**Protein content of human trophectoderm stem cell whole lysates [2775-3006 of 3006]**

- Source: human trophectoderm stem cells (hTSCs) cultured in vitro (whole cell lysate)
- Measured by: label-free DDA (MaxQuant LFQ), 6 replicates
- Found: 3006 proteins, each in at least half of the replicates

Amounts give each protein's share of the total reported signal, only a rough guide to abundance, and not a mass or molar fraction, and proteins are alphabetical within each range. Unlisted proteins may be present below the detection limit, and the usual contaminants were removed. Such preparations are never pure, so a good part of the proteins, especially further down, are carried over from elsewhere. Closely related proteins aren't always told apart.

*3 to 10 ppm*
Alpha-aminoadipic semialdehyde synthase, mitochondrial (AASS): known location: mitochondrion; ATP-binding cassette sub-family B member 6 (ABCB6): known location: cell membrane and mitochondrion; Peroxisomal acyl-coenzyme A oxidase 3 (ACOX3): known location: peroxisome; A disintegrin and metalloproteinase with thrombospondin motifs 13 (ADAMTS13): known location: secreted; Adhesion G protein-coupled receptor E5 (ADGRE5): known location: cell membrane and secreted; Actin filament-associated protein 1 (AFAP1): known location: cytoplasm and cytoskeleton; Afadin (AFDN): known location: cell junction and adherens junction; ATPase family gene 2 protein homolog A (AFG2A): known location: cytoplasm and mitochondrion; Mitochondrial inner membrane m-AAA protease component AFG3L2 (AFG3L2): known location: mitochondrion; N(4)-(beta-N-acetylglucosaminyl)-L-asparaginase (AGA): known location: lysosome; Adenylate kinase isoenzyme 5 (AK5): known location: cytoplasm; Aldehyde dehydrogenase family 16 member A1 (ALDH16A1); Mitochondrial 10-formyltetrahydrofolate dehydrogenase (ALDH1L2): known location: mitochondrion; RNA demethylase ALKBH5 (ALKBH5): known location: nucleus; Anaphase-promoting complex subunit 7 (ANAPC7): known location: cytoplasm and cytoskeleton; Angiopoietin-related protein 4 (ANGPTL4): known location: secreted and extracellular space; Ankyrin repeat and MYND domain-containing protein 2 (ANKMY2): known location: cell projection and cilium; Serine/threonine-protein kinase A-Raf (ARAF); Rho guanine nucleotide exchange factor 12 (ARHGEF12): known location: cytoplasm and membrane.
AT-rich interactive domain-containing protein 3A (ARID3A): known location: nucleus and cytoplasm; Protein ARK2N (ARK2N): known location: nucleus; Armadillo repeat-containing protein 8 (ARMC8): known location: nucleus and cytoplasm; Arylsulfatase B (ARSB): known location: lysosome and cell surface; BAG family molecular chaperone regulator 5 (BAG5); Bromodomain adjacent to zinc finger domain protein 1A (BAZ1A): known location: nucleus; Breast cancer anti-estrogen resistance protein 3 (BCAR3): known location: cytoplasm and cell junction; Breakpoint cluster region protein (BCR): known location: postsynaptic density and cell projection; Vesicle transport protein SEC20 (BNIP1): known location: endoplasmic reticulum and mitochondrion; BRO1 domain-containing protein BROX (BROX): known location: nucleus; Protein BUD31 homolog (BUD31): known location: nucleus; Caspase-7 (CASP7): known location: cytoplasm and cytosol; Coiled-coil and C2 domain-containing protein 1A (CC2D1A): known location: cytoplasm and nucleus; Coiled-coil and C2 domain-containing protein 1B (CC2D1B): known location: nucleus; Coiled-coil domain-containing protein 9 (CCDC9); Translation initiation factor eIF2 assembly protein (CDC123): known location: cytoplasm; Serine/threonine-protein kinase MRCK alpha (CDC42BPA): known location: cytoplasm and cell projection; Parafibromin (CDC73): known location: nucleus; Cell division cycle-associated protein 2 (CDCA2): known location: nucleus.
Ceramide transfer protein (CERT1): known location: cytoplasm and Golgi; Centrin-2 (CETN2): known location: cytoplasm and cytoskeleton; Cilia- and flagella-associated protein 36 (CFAP36): known location: nucleus and cytoplasm; Craniofacial development protein 1 (CFDP1): known location: chromosome and centromere; Chromosome alignment-maintaining phosphoprotein 1 (CHAMP1): known location: nucleus and chromosome; Chondroitin sulfate glucuronyltransferase (CHPF2): known location: Golgi; Chromatin accessibility complex protein 1 (CHRAC1): known location: nucleus; COMM domain-containing protein 3 (COMMD3): known location: cytoplasm and nucleus; COMM domain-containing protein 4 (COMMD4): known location: cytoplasm and nucleus; COP9 signalosome complex subunit 7b (COPS7B): known location: cytoplasm and nucleus; Cleavage and polyadenylation specificity factor subunit 4 (CPSF4): known location: nucleus; Cleavage stimulation factor subunit 2 tau variant (CSTF2T): known location: nucleus; Cleavage stimulation factor subunit 3 (CSTF3): known location: nucleus; Uncharacterized protein CXorf38 (CXorf38); Lipoamide acyltransferase component of branched-chain alpha-keto acid dehydrogenase complex, mitochondrial (DBT): known location: mitochondrion; Diacylglycerol kinase alpha (DGKA): known location: cytoplasm and cytosol; Death-inducer obliterator 1 (DIDO1): known location: cytoplasm and nucleus; DnaJ homolog subfamily C member 5 (DNAJC5): known location: cytoplasm and cytosol; Dedicator of cytokinesis protein 1 (DOCK1): known location: cytoplasm and membrane.
Deoxyhypusine hydroxylase (DOHH); Dihydropyrimidine dehydrogenase [NADP(+)] (DPYD): known location: cytoplasm; ER degradation-enhancing alpha-mannosidase-like protein 3 (EDEM3): known location: endoplasmic reticulum; EH domain-binding protein 1 (EHBP1): known location: cytoplasm and membrane; eIF-2-alpha kinase GCN2 (EIF2AK4): known location: cytoplasm; Endonuclease G, mitochondrial (ENDOG): known location: mitochondrion; Epidermal growth factor receptor kinase substrate 8-like protein 2 (EPS8L2): known location: cytoplasm and cell projection; Exostosin-2 (EXT2): known location: Golgi and endoplasmic reticulum; Glycosaminoglycan xylosylkinase (FAM20B): known location: Golgi; Protein FAM210A (FAM210A): known location: membrane and mitochondrion; Protein FAM91A1 (FAM91A1): known location: Golgi and cytoplasmic vesicle; Peptidyl-prolyl cis-trans isomerase FKBP14 (FKBP14): known location: endoplasmic reticulum; Formin-like protein 2 (FMNL2): known location: cytoplasm; Protein furry homolog-like (FRYL); UAP56-interacting factor (FYTTD1): known location: nucleus and nucleoplasm; Gamma-aminobutyric acid receptor-associated protein-like 2 (GABARAPL2): known location: cytoplasmic vesicle and autophagosome; N-acetylgalactosamine-6-sulfatase (GALNS): known location: lysosome; GRIP and coiled-coil domain-containing protein 2 (GCC2): known location: cytoplasm and Golgi; Glutamate--cysteine ligase catalytic subunit (GCLC).
Guanine nucleotide-binding protein-like 3-like protein (GNL3L): known location: nucleus and nucleolus; Golgin subfamily A member 1 (GOLGA1): known location: Golgi and cytoplasmic vesicle; Protein GOLM2 (GOLM2): known location: membrane; GPI-anchor transamidase component GPAA1 (GPAA1): known location: endoplasmic reticulum; Protein Aster-C (GRAMD1C): known location: endoplasmic reticulum and cell membrane; General transcription factor 3C polypeptide 3 (GTF3C3): known location: nucleus; General transcription factor 3C polypeptide 4 (GTF3C4): known location: nucleus; 2-hydroxyacyl-CoA lyase 1 (HACL1): known location: peroxisome; Guanosine-3',5'-bis(diphosphate) 3'-pyrophosphohydrolase MESH1 (HDDC3); HEAT repeat-containing protein 3 (HEATR3); HEAT repeat-containing protein 6 (HEATR6); Lymphoid-specific helicase (HELLS): known location: nucleus; Huntingtin-interacting protein 1 (HIP1): known location: cytoplasm and nucleus; 17-beta-hydroxysteroid dehydrogenase type 2 (HSD17B2): known location: endoplasmic reticulum; Huntingtin (HTT): known location: cytoplasm and nucleus; Inositol polyphosphate 1-phosphatase (INPP1); Integrator complex subunit 7 (INTS7): known location: nucleus and chromosome; Integral membrane protein 2C (ITM2C): known location: lysosome and cell membrane; Tyrosine-protein kinase JAK1 (JAK1): known location: endomembrane system.
Junctional cadherin 5-associated protein (JCAD): known location: cell junction and adherens junction; Kinesin-like protein KIF20A (KIF20A): known location: Golgi and cytoplasm; Kinesin-like protein KIF22 (KIF22): known location: nucleus and cytoplasm; LIM and calponin homology domains-containing protein 1 (LIMCH1): known location: cytoplasm and cytoskeleton; LIM domain-containing protein 1 (LIMD1): known location: cytoplasm and nucleus; Lethal(2) giant larvae protein homolog 1 (LLGL1): known location: early endosome membrane and Golgi; Large subunit GTPase 1 homolog (LSG1): known location: cytoplasm and endoplasmic reticulum; Protein LZIC (LZIC); Transcription factor MafF (MAFF): known location: nucleus; Cell surface glycoprotein MUC18 (MCAM): known location: membrane; Mediator of RNA polymerase II transcription subunit 15 (MED15): known location: cytoplasm and nucleus; Mesoderm-specific transcript homolog protein (MEST): known location: endoplasmic reticulum; Mannose-P-dolichol utilization defect 1 protein (MPDU1): known location: membrane; Large ribosomal subunit protein mL55 (MRPL55): known location: mitochondrion; Large ribosomal subunit protein mL62 (MRPL58): known location: mitochondrion; NADH-ubiquinone oxidoreductase chain 1 (MT-ND1): known location: mitochondrion; Unconventional myosin-Va (MYO5A); N-alpha-acetyltransferase 30 (NAA30): known location: cytoplasm and nucleus; Nuclear cap-binding protein subunit 3 (NCBP3): known location: nucleus and cytoplasm.
Acyl carrier protein, mitochondrial (NDUFAB1): known location: mitochondrion; Protein NEDD1 (NEDD1): known location: cytoplasm and cytoskeleton; NHL repeat-containing protein 2 (NHLRC2): known location: cytoplasm and cytosol; Nucleolar complex protein 3 homolog (NOC3L): known location: nucleus and nucleolus; Nucleolar complex protein 4 homolog (NOC4L): known location: nucleus and nucleolus; Nucleolar protein 14 (NOP14): known location: nucleus and nucleolus; Glucocorticoid receptor (NR3C1): known location: cytoplasm and nucleus; Ubiquitin thioesterase otulin (OTULIN): known location: cytoplasm; Esterase OVCA2 (OVCA2); Protein PALS1 (PALS1): known location: Golgi and cell membrane; Poly(A)-specific ribonuclease PARN (PARN): known location: nucleus and cytoplasm; Protein mono-ADP-ribosyltransferase PARP9 (PARP9): known location: cytoplasm and cytosol; Protein PAT1 homolog 1 (PATL1): known location: cytoplasm and p-body; Pericentriolar material 1 protein (PCM1): known location: cytoplasm and cytoskeleton; Pleckstrin homology-like domain family B member 2 (PHLDB2): known location: cytoplasm and cell cortex; Piezo-type mechanosensitive ion channel component 1 (PIEZO1): known location: endoplasmic reticulum and cell membrane; Phosphoinositide 3-kinase regulatory subunit 4 (PIK3R4): known location: late endosome and cytoplasmic vesicle; Phosphatidylinositol 5-phosphate 4-kinase type-2 alpha (PIP4K2A): known location: cell membrane and nucleus; DNA-directed RNA polymerase I subunit RPA1 (POLR1A): known location: nucleus and nucleolus.
Protein phosphatase 1B (PPM1B): known location: cytoplasm and cytosol; Protein phosphatase 1 regulatory subunit 12C (PPP1R12C): known location: cytoplasm and cytoskeleton; Serine/threonine-protein phosphatase 2A 55 kDa regulatory subunit B delta isoform (PPP2R2D): known location: cytoplasm; Serine/threonine-protein phosphatase 2B catalytic subunit beta isoform (PPP3CB): known location: cytoplasm; Serine/threonine-protein phosphatase 4 regulatory subunit 3A (PPP4R3A): known location: cytoplasm and cytoskeleton; Peptidylprolyl isomerase domain and WD repeat-containing protein 1 (PPWD1): known location: nucleus; DNA primase large subunit (PRIM2); cAMP-dependent protein kinase catalytic subunit alpha (PRKACA): known location: cytoplasm and cell membrane; Protein kinase C delta type (PRKCD): known location: cytoplasm and perinuclear region; Proteasome activator complex subunit 4 (PSME4): known location: cytoplasm and cytosol; Prostaglandin G/H synthase 2 (PTGS2): known location: microsome membrane and endoplasmic reticulum; KH domain-containing RNA-binding protein QKI (QKI): known location: nucleus and cytoplasm; Transcriptional regulator QRICH1 (QRICH1): known location: nucleus and cytoplasm; Rap guanine nucleotide exchange factor 6 (RAPGEF6): known location: cytoplasm and cell membrane; Probable RNA-binding protein 19 (RBM19): known location: nucleus and nucleolus; RNA-binding protein 7 (RBM7): known location: nucleus and nucleoplasm; RAB11-binding protein RELCH (RELCH): known location: recycling endosome and Golgi; RalBP1-associated Eps domain-containing protein 1 (REPS1): known location: membrane and clathrin-coated pit; Regulator of G-protein signaling 10 (RGS10): known location: cytoplasm and cytosol.
Serine/threonine-protein kinase RIO2 (RIOK2): known location: cytoplasm; Ribosomal oxygenase 2 (RIOX2): known location: nucleus and nucleolus; E3 ubiquitin-protein ligase RNF181 (RNF181); E3 ubiquitin-protein ligase RNF25 (RNF25): known location: cytoplasm; Protein XRP2 (RP2): known location: cell membrane and cell projection; Retrotransposon Gag-like protein 8C (RTL8C/RTL8B); Sterile alpha motif domain-containing protein 9 (SAMD9): known location: cytoplasm; Protein SDA1 homolog (SDAD1): known location: nucleus and nucleolus; Selenoprotein F (SELENOF): known location: endoplasmic reticulum; Thioredoxin reductase-like selenoprotein T (SELENOT): known location: endoplasmic reticulum; Glia-derived nexin (SERPINE2): known location: secreted and extracellular space; Shiftless antiviral inhibitor of ribosomal frameshifting protein (SHFL): known location: cytoplasm and nucleus; NAD-dependent protein deacetylase sirtuin-2 (SIRT2): known location: nucleus and cytoplasm; Kanadaptin (SLC4A1AP): known location: nucleus and cytoplasm; Sphingomyelin phosphodiesterase (SMPD1): known location: lysosome and lipid droplet; Sperm-associated antigen 5 (SPAG5): known location: cytoplasm and cytoskeleton; Spermatogenesis-associated serine-rich protein 2 (SPATS2): known location: cytoplasm; Double-stranded RNA-binding protein Staufen homolog 2 (STAU2): known location: cytoplasm and nucleus; Serine/threonine-protein kinase 3 (STK3): known location: cytoplasm and nucleus.
Syntaxin-binding protein 5 (STXBP5): known location: cytoplasm and cell membrane; SURP and G-patch domain-containing protein 1 (SUGP1): known location: nucleus; ATP-dependent RNA helicase SUPV3L1, mitochondrial (SUPV3L1): known location: nucleus and mitochondrion; TRPM8 channel-associated factor 2 (TCAF2): known location: cell membrane; Ribosome quality control complex subunit TCF25 (TCF25): known location: nucleus and cytoplasm; Testis-expressed protein 264 (TEX264): known location: endoplasmic reticulum and cytoplasmic vesicle; Alpha-globin transcription factor CP2 (TFCP2): known location: nucleus; Transforming growth factor beta-1 proprotein (TGFB1): known location: secreted and extracellular space; THO complex subunit 1 (THOC1): known location: nucleus and nucleoplasm; THO complex subunit 6 (THOC6): known location: nucleus; Mitochondrial import inner membrane translocase subunit Tim17-A (TIMM17A): known location: mitochondrion; Protein lifeguard 3 (TMBIM1): known location: membrane and lysosome; Transmembrane protein 11, mitochondrial (TMEM11): known location: mitochondrion; Transmembrane protein 115 (TMEM115): known location: Golgi; Transmembrane protein 200A (TMEM200A): known location: membrane; Transmembrane protein 222 (TMEM222): known location: membrane and cell projection; Transmembrane protein 245 (TMEM245): known location: membrane; Tripartite motif-containing protein 16 (TRIM16): known location: cytoplasm; tRNA (adenine(58)-N(1))-methyltransferase non-catalytic subunit TRM6 (TRMT6): known location: nucleus.
Thioredoxin, mitochondrial (TXN2): known location: mitochondrion; Ubiquitin-conjugating enzyme E2 R2 (UBE2R2); Upstream-binding protein 1 (UBP1): known location: nucleus; UBX domain-containing protein 6 (UBXN6): known location: cytoplasm and cytosol; UBX domain-containing protein 7 (UBXN7): known location: nucleus; Ufm1-specific protease 2 (UFSP2): known location: endoplasmic reticulum and cytoplasm; Cytochrome b-c1 complex subunit 6, mitochondrial (UQCRH/UQCRHL): known location: mitochondrion; Vacuolar protein sorting-associated protein 11 homolog (VPS11): known location: endosome and late endosome membrane; Vacuolar protein sorting-associated protein 26C (VPS26C): known location: endosome; Vacuolar protein sorting-associated protein 33B (VPS33B): known location: late endosome membrane and lysosome; Vacuolar protein sorting-associated protein 52 homolog (VPS52): known location: Golgi and endosome membrane; Wings apart-like protein homolog (WAPL): known location: nucleus and chromosome; tRNA (guanine-N(7)-)-methyltransferase non-catalytic subunit WDR4 (WDR4): known location: nucleus and chromosome; tRNA (34-2'-O)-methyltransferase regulator WDR6 (WDR6): known location: cytoplasm; Pre-mRNA-splicing regulator WTAP (WTAP): known location: nucleus and nucleoplasm; Pre-mRNA-splicing factor SYF1 (XAB2): known location: nucleus; Zinc finger CCCH domain-containing protein 18 (ZC3H18): known location: nucleus; Zinc finger CCHC domain-containing protein 8 (ZCCHC8): known location: nucleus and nucleoplasm; Zinc finger FYVE domain-containing protein 16 (ZFYVE16): known location: cytoplasm and early endosome membrane.
Cytoplasmic 60S subunit biogenesis factor ZNF622 (ZNF622): known location: cytoplasm and nucleus.

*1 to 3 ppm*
1-acylglycerol-3-phosphate O-acyltransferase ABHD5 (ABHD5): known location: cytoplasm and lipid droplet; Arf-GAP with GTPase, ANK repeat and PH domain-containing protein 3 (AGAP3): known location: cytoplasm; Protein FAM114A2 (FAM114A2); Tissue alpha-L-fucosidase (FUCA1): known location: lysosome; ER lumen protein-retaining receptor 1 (KDELR1): known location: Golgi and cytoplasmic vesicle; Lon protease homolog 2, peroxisomal (LONP2): known location: peroxisome; Alpha-1,6-mannosylglycoprotein 6-beta-N-acetylglucosaminyltransferase A (MGAT5): known location: Golgi and secreted; Negative elongation factor A (NELFA): known location: nucleus; Phosphatidylinositol 3-kinase catalytic subunit type 3 (PIK3C3): known location: midbody and late endosome; Pleckstrin homology domain-containing family A member 5 (PLEKHA5): known location: cytoplasm; Serine/threonine-protein phosphatase 2A 56 kDa regulatory subunit gamma isoform (PPP2R5C): known location: nucleus and chromosome; Apoptosis-associated speck-like protein containing a CARD (PYCARD): known location: cytoplasm and inflammasome; Retinol dehydrogenase 13 (RDH13): known location: mitochondrion; Telomere-associated protein RIF1 (RIF1): known location: nucleus and chromosome; Sec1 family domain-containing protein 2 (SCFD2); Excitatory amino acid transporter 3 (SLC1A1): known location: cell membrane and apical cell membrane; Sphingomyelin phosphodiesterase 4 (SMPD4): known location: endoplasmic reticulum and Golgi; Protein phosphatase Slingshot homolog 1 (SSH1): known location: cytoplasm and cytoskeleton; TBC1 domain family member 9B (TBC1D9B): known location: membrane; T-complex protein 11-like protein 1 (TCP11L1); tRNA (adenine(58)-N(1))-methyltransferase catalytic subunit TRMT61A (TRMT61A): known location: nucleus; Vacuolar protein sorting-associated protein 53 homolog (VPS53): known location: Golgi and endosome membrane.